## Daphnia magna Monocarboxylate transporter 3 (APZ42_012183)

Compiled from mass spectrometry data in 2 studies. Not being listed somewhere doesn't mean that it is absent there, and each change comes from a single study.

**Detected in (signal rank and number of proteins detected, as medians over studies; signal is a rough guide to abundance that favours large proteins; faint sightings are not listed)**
- gut [#810 of 5000 (1 study)]
- whole body [#1900 of 4400 (1 study)]
- whole organism [#1400 of 2300 (1 study)]